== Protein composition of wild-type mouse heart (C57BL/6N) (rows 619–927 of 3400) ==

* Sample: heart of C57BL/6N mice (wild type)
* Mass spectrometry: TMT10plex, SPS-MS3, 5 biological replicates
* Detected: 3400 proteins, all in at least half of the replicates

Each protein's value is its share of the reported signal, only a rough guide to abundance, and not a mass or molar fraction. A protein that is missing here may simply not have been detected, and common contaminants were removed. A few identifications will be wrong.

symbol,accession,description,share (%)
Vapb,Q9QY76,Vesicle-associated membrane protein-associated protein B,0.021
Lasp1,Q61792,LIM and SH3 domain protein 1,0.021
Hspa4l,P48722,Heat shock 70 kDa protein 4L,0.021
Apoo,Q9DCZ4,MICOS complex subunit Mic26,0.021
Cfl2,P45591,Cofilin-2,0.021
Cnn1,Q08091,Calponin-1,0.021
Serpina6,Q06770,Corticosteroid-binding globulin,0.021
Eif3c,Q8R1B4,Eukaryotic translation initiation factor 3 subunit C,0.021
Rpl9,P51410,Large ribosomal subunit protein uL6,0.021
Khsrp,Q3U0V1,Far upstream element-binding protein 2,0.021
Ccdc90b,Q8C3X2,"Coiled-coil domain-containing protein 90B, mitochondrial",0.021
Hspb7,P35385,Heat shock protein beta-7,0.021
Ndufb5,Q9CQH3,"NADH dehydrogenase [ubiquinone] 1 beta subcomplex subunit 5, mitochondrial",0.021
Srsf1,Q6PDM2,Serine/arginine-rich splicing factor 1,0.021
Hnrnpc,Q9Z204,Heterogeneous nuclear ribonucleoproteins C1/C2,0.021
Cops4,O88544,COP9 signalosome complex subunit 4,0.021
Spag9,Q58A65,C-Jun-amino-terminal kinase-interacting protein 4,0.021
Hnrnpab,Q99020,Heterogeneous nuclear ribonucleoprotein A/B,0.021
Dnajc19,Q9CQV7,Mitochondrial import inner membrane translocase subunit TIM14,0.021
Ola1,Q9CZ30,Obg-like ATPase 1,0.021
Acad9,Q8JZN5,"Complex I assembly factor ACAD9, mitochondrial",0.02
Macroh2a1,Q9QZQ8,Core histone macro-H2A.1,0.02
Dnaja2,Q9QYJ0,DnaJ homolog subfamily A member 2,0.02
H2ax,P27661,Histone H2AX,0.02
Perm1,Q149B8,PGC-1 and ERR-induced regulator in muscle protein 1,0.02
Pnpt1,Q8K1R3,"Polyribonucleotide nucleotidyltransferase 1, mitochondrial",0.02
Mvp,Q9EQK5,Major vault protein,0.02
Osbp,Q3B7Z2,Oxysterol-binding protein 1,0.02
Cfh,P06909,Complement factor H,0.02
Myl1,P05977,"Myosin light chain 1/3, skeletal muscle isoform",0.02
Acadsb,Q9DBL1,"Short/branched chain specific acyl-CoA dehydrogenase, mitochondrial",0.02
Pura,P42669,Transcriptional activator protein Pur-alpha,0.02
Dtna,A0A1Y7VJN9,Dystrobrevin,0.02
Fus,P56959,RNA-binding protein FUS,0.02
Lama5,Q61001,Laminin subunit alpha-5,0.02
Suox,Q8R086,"Sulfite oxidase, mitochondrial",0.02
Pmpca,Q9DC61,Mitochondrial-processing peptidase subunit alpha,0.019
Ank3,G5E8K5,Ankyrin-3,0.019
Pdia6,Q922R8,Protein disulfide-isomerase A6,0.019
Rdh14,Q9ERI6,Retinol dehydrogenase 14,0.019
Mdp1,Q9D967,Magnesium-dependent phosphatase 1,0.019
Pacsin3,Q99JB8,Protein kinase C and casein kinase II substrate protein 3,0.019
Rplp0,P14869,Large ribosomal subunit protein uL10,0.019
Itgb1,P09055,Integrin beta-1,0.019
Sh3glb1,Q9JK48,Endophilin-B1,0.019
Psmc1,P62192,26S proteasome regulatory subunit 4,0.019
Cbr1,P48758,Carbonyl reductase [NADPH] 1,0.019
Macrod1,Q922B1,ADP-ribose glycohydrolase MACROD1,0.019
Trip10,Q8CJ53,Cdc42-interacting protein 4,0.019
Sh3bgr,Q9WUZ7,SH3 domain-binding glutamic acid-rich protein,0.019
Synpo,E9Q3E2,Synaptopodin,0.019
Grhpr,Q91Z53,Glyoxylate reductase/hydroxypyruvate reductase,0.019
Cav1,P49817,Caveolin-1,0.019
Tnxb,O35452,Tenascin X,0.019
Myh3,P13541,Myosin-3,0.019
Atad1,Q9D5T0,Outer mitochondrial transmembrane helix translocase,0.019
Tardbp,Q921F2,TAR DNA-binding protein 43,0.019
Pgd,Q9DCD0,"6-phosphogluconate dehydrogenase, decarboxylating",0.019
Fn1,A0A087WSN6,Fibronectin,0.019
Rpl12,P35979,Large ribosomal subunit protein uL11,0.019
Sgcd,P82347,Delta-sarcoglycan,0.019
Rps4x,P62702,Small ribosomal subunit protein eS4,0.019
Rpl38,Q9JJI8,Large ribosomal subunit protein eL38,0.018
Acad10,Q8K370,Acyl-CoA dehydrogenase family member 10,0.018
Matr3,Q8K310,Matrin-3,0.018
Ppp1r2,Q9DCL8,Protein phosphatase inhibitor 2,0.018
Qars1,Q8BML9,Glutamine--tRNA ligase,0.018
Psmc5,P62196,26S proteasome regulatory subunit 8,0.018
Bsg,P18572,Basigin,0.018
Gcom1,E9PZ54,,0.018
Aldh1b1,Q9CZS1,"Aldehyde dehydrogenase X, mitochondrial",0.018
Sgta,Q8BJU0,Small glutamine-rich tetratricopeptide repeat-containing protein alpha,0.018
Pdap1,Q3UHX2,28 kDa heat- and acid-stable phosphoprotein,0.018
Mrpl1,Q99N96,Large ribosomal subunit protein uL1m,0.018
Akap12,Q9WTQ5,A-kinase anchor protein 12,0.018
Hscb,Q8K3A0,Iron-sulfur cluster co-chaperone protein HscB,0.018
Cdc37,Q61081,Hsp90 co-chaperone Cdc37,0.018
Acad8,Q9D7B6,"Isobutyryl-CoA dehydrogenase, mitochondrial",0.018
Eml1,Q05BC3,Echinoderm microtubule-associated protein-like 1,0.018
Lpp,Q8BFW7,Lipoma-preferred partner homolog,0.018
Ubap2l,Q80X50,Ubiquitin-associated protein 2-like,0.018
Sf3b2,Q3UJB0,Splicing factor 3B subunit 2,0.018
Iscu,Q9D7P6,Iron-sulfur cluster assembly enzyme ISCU,0.018
Rock2,P70336,Rho-associated protein kinase 2,0.018
Psmd9,Q9CR00,26S proteasome non-ATPase regulatory subunit 9,0.018
Ssbp1,Q8R2K3,Single-stranded DNA-binding protein,0.018
Ogn,Q62000,Mimecan,0.017
Pspc1,Q8R326,Paraspeckle component 1,0.017
Lzic,Q8K3C3,Protein LZIC,0.017
Lars2,Q8VDC0,"Probable leucine--tRNA ligase, mitochondrial",0.017
Picalm,Q7M6Y3,Phosphatidylinositol-binding clathrin assembly protein,0.017
Sbds,P70122,Ribosome maturation protein SBDS,0.017
Adhfe1,Q8R0N6,"Hydroxyacid-oxoacid transhydrogenase, mitochondrial",0.017
Sncg,Q9Z0F7,Gamma-synuclein,0.017
Ube2n,P61089,Ubiquitin-conjugating enzyme E2 N,0.017
Mrpl12,Q9DB15,Large ribosomal subunit protein bL12m,0.017
Rps5,P97461,Small ribosomal subunit protein uS7,0.017
Mapre2,Q8R001,Microtubule-associated protein RP/EB family member 2,0.017
Mmab,Q9D273,Corrinoid adenosyltransferase MMAB,0.017
Psmd1,Q3TXS7,26S proteasome non-ATPase regulatory subunit 1,0.017
Gstt3,G3UX05,glutathione transferase,0.017
Psmd7,P26516,26S proteasome non-ATPase regulatory subunit 7,0.017
Mtfr1l,Q9CWE0,Mitochondrial fission regulator 1-like,0.017
Cox7a1,P56392,"Cytochrome c oxidase subunit 7A1, mitochondrial",0.017
Apoh,Q01339,Beta-2-glycoprotein 1,0.017
Clic4,Q9QYB1,Chloride intracellular channel protein 4,0.017
Hspb8,Q9JK92,Heat shock protein beta-8,0.017
Grsf1,Q8C5Q4,G-rich sequence factor 1,0.017
Lyrm4,Q8K215,LYR motif-containing protein 4,0.017
Anxa11,P97384,Annexin A11,0.017
Gfm2,Q8R2Q4,"Ribosome-releasing factor 2, mitochondrial",0.017
Ddx3x/D1Pas1,Q62167,ATP-dependent RNA helicase DDX3X,0.017
Coq10a,A0A1W2P7G5,"Coenzyme Q-binding protein COQ10 homolog B, mitochondrial",0.017
Pgls,Q9CQ60,6-phosphogluconolactonase,0.017
Ighm,P01872,Immunoglobulin heavy constant mu,0.016
Myo1c,Q9WTI7,Unconventional myosin-Ic,0.016
Vat1,Q62465,Synaptic vesicle membrane protein VAT-1 homolog,0.016
Rps28,P62858,Small ribosomal subunit protein eS28,0.016
Nmnat3,Q99JR6,Nicotinamide/nicotinic acid mononucleotide adenylyltransferase 3,0.016
Mrps22,Q9CXW2,Small ribosomal subunit protein mS22,0.016
Lrpap1,P55302,Alpha-2-macroglobulin receptor-associated protein,0.016
Ckap4,Q8BMK4,Cytoskeleton-associated protein 4,0.016
Gyg1,Q9R062,Glycogenin-1,0.016
Hnrnpa0,Q9CX86,Heterogeneous nuclear ribonucleoprotein A0,0.016
Pls3,Q99K51,Plastin-3,0.016
Epb41l2,O70318,Band 4.1-like protein 2,0.016
Myot,Q9JIF9,Myotilin,0.016
Dbnl,Q62418,Drebrin-like protein,0.016
Psmc2,P46471,26S proteasome regulatory subunit 7,0.016
Abhd11,Q8K4F5,sn-1-specific diacylglycerol lipase ABHD11,0.016
Raly,Q64012,RNA-binding protein Raly,0.016
Txnl1,Q8CDN6,Thioredoxin-like protein 1,0.016
Coq5,Q9CXI0,"2-methoxy-6-polyprenyl-1,4-benzoquinol methylase, mitochondrial",0.016
H1-1,P43275,Histone H1.1,0.016
Fhl1,P97447,Four and a half LIM domains protein 1,0.016
Acaa1a,Q921H8,"3-ketoacyl-CoA thiolase A, peroxisomal",0.016
Serpina1b,P22599,Alpha-1-antitrypsin 1-2,0.016
Lpl,P11152,Lipoprotein lipase,0.016
Filip1,Q9CS72,Filamin-A-interacting protein 1,0.016
Skt,A2AQ25,Sickle tail protein,0.016
Fahd1,Q8R0F8,"Oxaloacetate tautomerase FAHD1, mitochondrial",0.016
Rps18,P62270,Small ribosomal subunit protein uS13,0.016
Acad12,D3Z7X0,"Acyl-Coenzyme A dehydrogenase family, member 12",0.016
Ndufa11,Q9D8B4,NADH dehydrogenase [ubiquinone] 1 alpha subcomplex subunit 11,0.016
Hnrnpa1,P49312,Heterogeneous nuclear ribonucleoprotein A1,0.016
Psmc6,P62334,26S proteasome regulatory subunit 10B,0.016
Fundc2,Q9D6K8,FUN14 domain-containing protein 2,0.016
Mecr,Q9DCS3,"Enoyl-[acyl-carrier-protein] reductase, mitochondrial",0.016
Gpx4,O70325,Phospholipid hydroperoxide glutathione peroxidase GPX4,0.016
Trim54,Q9ERP3,Tripartite motif-containing protein 54,0.016
Snx3,O70492,Sorting nexin-3,0.016
Bpgm,P15327,Bisphosphoglycerate mutase,0.016
Dnm2,Q3TCR7,Dynamin-2,0.016
Mrps9,Q9D7N3,Small ribosomal subunit protein uS9m,0.015
Dars1,Q922B2,"Aspartate--tRNA ligase, cytoplasmic",0.015
Epb41,P48193,Protein 4.1,0.015
Chmp4b,Q9D8B3,Charged multivesicular body protein 4b,0.015
S100a6,P14069,Protein S100-A6,0.015
Nid2,O88322,Nidogen-2,0.015
Ranbp2,Q9ERU9,E3 SUMO-protein ligase RanBP2,0.015
Ppm1a,P49443,Protein phosphatase 1A,0.015
Rps23,P62267,Small ribosomal subunit protein uS12,0.015
Mfn1,Q811U4,Mitofusin-1,0.015
Napg,Q9CWZ7,Gamma-soluble NSF attachment protein,0.015
Fkbp7,O54998,Peptidyl-prolyl cis-trans isomerase FKBP7,0.015
Aars1,Q8BGQ7,"Alanine--tRNA ligase, cytoplasmic",0.015
Uchl3/Uchl4,Q9JKB1,Ubiquitin carboxyl-terminal hydrolase isozyme L3,0.015
Psma7,Q9Z2U0,Proteasome subunit alpha type-7,0.015
Nt5c3a,Q9D020,Cytosolic 5'-nucleotidase 3A,0.015
Mpi,Q924M7,Mannose-6-phosphate isomerase,0.015
Mrrf,Q9D6S7,"Ribosome-recycling factor, mitochondrial",0.015
Psma6,Q9QUM9,Proteasome subunit alpha type-6,0.015
Akr1b10,G5E895,aldose reductase,0.015
Rtn4ip1,Q924D0,"NAD(P)H oxidoreductase RTN4IP1, mitochondrial",0.015
Pakap,O54931,PALM2-AKAP2 fusion protein,0.015
Nqo1,Q64669,NAD(P)H dehydrogenase [quinone] 1,0.015
Rtcb,Q99LF4,RNA-splicing ligase RtcB homolog,0.015
Shmt2,Q9CZN7,"Serine hydroxymethyltransferase, mitochondrial",0.015
Tnks1bp1,P58871,182 kDa tankyrase-1-binding protein,0.015
Tppp3,Q9CRB6,Tubulin polymerization-promoting protein family member 3,0.015
Ndufa3,Q9CQ91,NADH dehydrogenase [ubiquinone] 1 alpha subcomplex subunit 3,0.015
Rad23b,P54728,UV excision repair protein RAD23 homolog B,0.015
Zyx,Q62523,Zyxin,0.015
Tomm34,Q9CYG7,Mitochondrial import receptor subunit TOM34,0.015
Hrc,G5E8J6,Histidine rich calcium binding protein,0.015
Samm50,Q8BGH2,Sorting and assembly machinery component 50 homolog,0.015
Hsd17b8,P50171,(3R)-3-hydroxyacyl-CoA dehydrogenase,0.015
Eef1b,O70251,Elongation factor 1-beta,0.015
Akr1a1,Q9JII6,Aldo-keto reductase family 1 member A1,0.015
Postn,Q62009,Periostin,0.015
Paics,Q9DCL9,Bifunctional phosphoribosylaminoimidazole carboxylase/phosphoribosylaminoimidazole succinocarboxamide synthetase,0.015
Prelp,Q9JK53,Prolargin,0.015
Atad3a,Q925I1,ATPase family AAA domain-containing protein 3A,0.015
Psmb7,P70195,Proteasome subunit beta type-7,0.015
Maob,Q8BW75,Amine oxidase [flavin-containing] B,0.015
Nsf,P46460,Vesicle-fusing ATPase,0.014
Fubp1,Q91WJ8,Far upstream element-binding protein 1,0.014
Txnrd2,Q9JLT4,"Thioredoxin reductase 2, mitochondrial",0.014
Gspt1,Q8R050,Eukaryotic peptide chain release factor GTP-binding subunit ERF3A,0.014
Nap1l4,Q78ZA7,Nucleosome assembly protein 1-like 4,0.014
Slc25a11,Q9CR62,Mitochondrial 2-oxoglutarate/malate carrier protein,0.014
Psma3,O70435,Proteasome subunit alpha type-3,0.014
Mterf2,Q8BKY8,"Transcription termination factor 2, mitochondrial",0.014
Apoa2,P09813,Apolipoprotein A-II,0.014
Tsfm,Q9CZR8,"Elongation factor Ts, mitochondrial",0.014
Lmcd1,Q8VEE1,LIM and cysteine-rich domains protein 1,0.014
Acot7,Q91V12,Cytosolic acyl coenzyme A thioester hydrolase,0.014
Pgam1,Q9DBJ1,Phosphoglycerate mutase 1,0.014
Arpc3,Q9JM76,Actin-related protein 2/3 complex subunit 3,0.014
Huwe1,Q7TMY8,E3 ubiquitin-protein ligase HUWE1,0.014
Ddx1,Q91VR5,ATP-dependent RNA helicase DDX1,0.014
Gtf2i,Q9ESZ8,General transcription factor II-I,0.014
Mrpl16,Q99N93,Large ribosomal subunit protein uL16m,0.014
Hspb2,Q99PR8,Heat shock protein beta-2,0.014
Rpl23,P62830,Large ribosomal subunit protein uL14,0.014
Aamdc,Q8R0P4,Mth938 domain-containing protein,0.014
Pcbp1,P60335,Poly(rC)-binding protein 1,0.014
Nqo2,Q9JI75,Ribosyldihydronicotinamide dehydrogenase [quinone],0.014
Cops8,Q8VBV7,COP9 signalosome complex subunit 8,0.014
Mtif2,Q91YJ5,"Translation initiation factor IF-2, mitochondrial",0.014
Coro1c,Q9WUM4,Coronin-1C,0.014
Ppa1,Q9D819,Inorganic pyrophosphatase,0.014
Bcap31,Q61335,B-cell receptor-associated protein 31,0.014
Afm,O89020,Afamin,0.014
Hsph1,Q61699,Heat shock protein 105 kDa,0.014
Dsg2,O55111,Desmoglein-2,0.014
Ddx39b,Q9Z1N5,Spliceosome RNA helicase Ddx39b,0.014
Plg,P20918,Plasminogen,0.014
F2,P19221,Prothrombin,0.014
Psmc4,P54775,26S proteasome regulatory subunit 6B,0.014
Tra2b,P62996,Transformer-2 protein homolog beta,0.014
Ociad1,Q9CRD0,OCIA domain-containing protein 1,0.014
Prkar2a,P12367,cAMP-dependent protein kinase type II-alpha regulatory subunit,0.014
Col4a2,P08122,Collagen alpha-2(IV) chain,0.013
Ckap5,A2AGT5,Cytoskeleton-associated protein 5,0.013
Dag1,Q62165,Dystroglycan 1,0.013
Rpsa,P14206,Small ribosomal subunit protein uS2,0.013
Gcdh,Q60759,"Glutaryl-CoA dehydrogenase, mitochondrial",0.013
Eif3i,Q9QZD9,Eukaryotic translation initiation factor 3 subunit I,0.013
Cdh2,P15116,Cadherin-2,0.013
Bcat2,O35855,"Branched-chain-amino-acid aminotransferase, mitochondrial",0.013
Ran,P62827,GTP-binding nuclear protein Ran,0.013
Anxa3,O35639,Annexin A3,0.013
Cbr4,Q91VT4,3-oxoacyl-[acyl-carrier-protein] reductase,0.013
Clpp,O88696,"ATP-dependent Clp protease proteolytic subunit, mitochondrial",0.013
Hdgf,P51859,Hepatoma-derived growth factor,0.013
Ppp1r7,Q3UM45,Protein phosphatase 1 regulatory subunit 7,0.013
Col15a1,O35206,Collagen alpha-1(XV) chain,0.013
Dync1i2,O88487,Cytoplasmic dynein 1 intermediate chain 2,0.013
Eif1ax,Q8BMJ3,"Eukaryotic translation initiation factor 1A, X-chromosomal",0.013
Mybphl,Q5FW53,Myosin-binding protein H-like,0.013
Etfrf1,Q91V16,Electron transfer flavoprotein regulatory factor 1,0.013
Usp14,Q9JMA1,Ubiquitin carboxyl-terminal hydrolase 14,0.013
Psmd2,Q8VDM4,26S proteasome non-ATPase regulatory subunit 2,0.013
Eif2s2,Q99L45,Eukaryotic translation initiation factor 2 subunit 2,0.013
Mapk1,P63085,Mitogen-activated protein kinase 1,0.013
Rpl35a,O55142,Large ribosomal subunit protein eL33,0.013
Lypla1,P97823,Acyl-protein thioesterase 1,0.013
Kyat3,Q71RI9,Kynurenine--oxoglutarate transaminase 3,0.013
Eif4b,Q8BGD9,Eukaryotic translation initiation factor 4B,0.013
Itga6,Q61739,Integrin alpha-6,0.013
Rpl14,Q9CR57,Large ribosomal subunit protein eL14,0.013
Tjp2,Q9Z0U1,Tight junction protein 2,0.013
Afdn,Q9QZQ1,Afadin,0.013
Ap2m1,P84091,AP-2 complex subunit mu,0.013
Fam162a,Q9D6U8,Protein FAM162A,0.013
Eif4g1,Q6NZJ6,Eukaryotic translation initiation factor 4 gamma 1,0.013
Itpa,Q9D892,Inosine triphosphate pyrophosphatase,0.013
Mrpl11,Q9CQF0,Large ribosomal subunit protein uL11m,0.013
Mtres1,Q9CQF4,Mitochondrial transcription rescue factor 1,0.013
Map7d1,A2AJI0,MAP7 domain-containing protein 1,0.013
Golga3,P55937,Golgin subfamily A member 3,0.013
Pitrm1,Q8K411,"Presequence protease, mitochondrial",0.012
Mrpl9,Q99N94,Large ribosomal subunit protein bL9m,0.012
Ppcs,Q8VDG5,Phosphopantothenate--cysteine ligase,0.012
Hdgfl3,Q9JMG7,Hepatoma-derived growth factor-related protein 3,0.012
Btf3,Q64152,Transcription factor BTF3,0.012
Mrpl30,Q9D7N6,Large ribosomal subunit protein uL30m,0.012
Atp5mk,Q78IK2,"ATP synthase F(0) complex subunit k, mitochondrial",0.012
Cnn3,Q9DAW9,Calponin-3,0.012
Eif5b,Q05D44,Eukaryotic translation initiation factor 5B,0.012
Tpd52l2,Q9CYZ2,Tumor protein D54,0.012
Sqor,Q9R112,"Sulfide:quinone oxidoreductase, mitochondrial",0.012
Bcam,Q9R069,Basal cell adhesion molecule,0.012
Supv3l1,Q80YD1,"ATP-dependent RNA helicase SUPV3L1, mitochondrial",0.012
Purb,O35295,Transcriptional regulator protein Pur-beta,0.012
Gars1,Q9CZD3,Glycine--tRNA ligase,0.012
Safb,D3YXK2,Scaffold attachment factor B1,0.012
Sh3bgrl,Q9JJU8,Adapter Sh3bgrl,0.012
Thrap3,Q569Z6,Thyroid hormone receptor-associated protein 3,0.012
Ddx17,Q501J6,Probable ATP-dependent RNA helicase DDX17,0.012
Fhod3,Q76LL6,FH1/FH2 domain-containing protein 3,0.012
Hspb6,Q5EBG6,Heat shock protein beta-6,0.012
Me3,Q8BMF3,"NADP-dependent malic enzyme, mitochondrial",0.012
Ethe1,Q9DCM0,"Persulfide dioxygenase ETHE1, mitochondrial",0.012
Ctnnd1,P30999,Catenin delta-1,0.012
Prob1,A0A087WR45,Proline rich basic protein 1,0.012
Trim55,G3X8Y1,Tripartite motif-containing 55,0.012
Pam,P97467,Peptidyl-glycine alpha-amidating monooxygenase,0.012
Caprin1,Q60865,Caprin-1,0.012
Dlg1,Q811D0,Disks large homolog 1,0.012
Rab11fip5,Q8R361,Rab11 family-interacting protein 5,0.012
Mix23,Q8R3Q6,Protein MIX23,0.012
Msra,Q9D6Y7,Mitochondrial peptide methionine sulfoxide reductase,0.012
Nudc,O35685,Nuclear migration protein nudC,0.012
Ahnak2,E9PYB0,,0.012
Tomm70,Q9CZW5,Mitochondrial import receptor subunit TOM70,0.012
S100a10,P08207,Protein S100-A10,0.012
Hnrnpr,Q8VHM5,Heterogeneous nuclear ribonucleoprotein Q,0.012